Saccharomyces cerevisiae AIM45 – Probable electron transfer flavoprotein subunit alpha, mitochondrial [Q12480]

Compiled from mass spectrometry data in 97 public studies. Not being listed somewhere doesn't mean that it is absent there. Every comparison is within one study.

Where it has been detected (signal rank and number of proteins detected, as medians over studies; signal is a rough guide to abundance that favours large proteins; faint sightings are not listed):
• meiotic cells  no. 620 of 2600 (1 study)
• colonies  no. 720 of 2500 (1 study)
• cultured cells  no. 820 of 3000 (80 studies, middle half 690 to 1100)

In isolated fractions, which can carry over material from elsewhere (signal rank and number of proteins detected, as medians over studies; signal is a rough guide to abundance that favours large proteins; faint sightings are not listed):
• cultured cells, mitochondria  no. 220 of 2600 (7 studies, 98 to 380)
• cultured cells, 3,000 g pellet  no. 300 of 3900 (1 study)
• cultured cells, 1,000 g pellet  no. 340 of 3900 (1 study)
• cultured cells, vacuoles  no. 450 of 2100 (1 study)
• cultured cells, nucleus  no. 660 of 3300 (1 study)
• cultured cells, 6,000 g pellet  no. 750 of 4000 (1 study)
• cultured cells, soluble fraction  no. 690 of 2700 (2 studies, 680 to 710)
• cultured cells, vacuolar membrane  no. 740 of 2600 (1 study)

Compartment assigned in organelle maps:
• mitochondrion  yeast cells

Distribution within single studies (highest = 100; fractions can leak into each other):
• fractions of cultured cells: whole 100, crude membranes 83, carbonate-washed membranes 36, ER membranes, Rtn1 immunoisolation 33
• fractions of cultured cells: 3,000 g pellet 100, 1,000 g pellet 73, 6,000 g pellet 25

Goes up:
• Saccharomyces cerevisiae chemostat cultures at dilution rate 0.2 per hour | nitrogen limitation (C/N 30) vs carbon limitation | 2.5x (n=2)
• Saccharomyces cerevisiae chemostat cultures at dilution rate 0.2 per hour | nitrogen limitation (C/N 50) vs carbon limitation | 4.9x (n=2)
• Saccharomyces cerevisiae chemostat cultures at dilution rate 0.2 per hour | nitrogen limitation (C/N 115) vs carbon limitation | 6.1x (n=2)
• chromatin fraction of alpha-factor G1-arrested Saccharomyces cerevisiae cells | Zeocin vs untreated, in wild-type cells | 1.7x (n=3)
• clarified lysate of Saccharomyces cerevisiae BY4742 cells from log-phase culture | desiccated and rehydrated soluble fraction vs total lysate | 1.7x (n=3)
• Saccharomyces cerevisiae cells | ethanol vs glucose as carbon source, wild type | 1.9x (n=4)

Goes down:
• Saccharomyces cerevisiae bioethanol strain Ethanol Red grown in anaerobic glucose-limited chemostats | 12 °C vs 30 °C | 2.9x (n=3)

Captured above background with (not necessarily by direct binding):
• anti-HA pull-downs from Saccharomyces cerevisiae cell lysates | HA-PUB1 mutant N pull-down vs background control pull-down | 4.5x (n=5)
• streptavidin pull-downs of biotinylated proteins from isolated mitochondria of Saccharomyces cerevisiae | intermembrane space APEX vs no APEX, wild type | 3x (n=4)

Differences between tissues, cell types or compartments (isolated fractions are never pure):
• Saccharomyces cerevisiae cells expressing Elo3 bait grown in SCD complete medium | Elo3-isolated ER membranes vs whole cell lysate | 2.2x lower (n=3)
• Saccharomyces cerevisiae cells expressing Rtn1 bait grown in SCD complete medium | Rtn1-isolated ER membranes vs whole cell lysate | 2.2x lower (n=3)

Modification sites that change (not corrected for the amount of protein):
• S76 phosphorylation (Q12480): Saccharomyces cerevisiae wild-type cells grown in synthetic dextrose complete medium | nitrogen starvation vs exponential growth, wild type | 2.4x lower (n=6)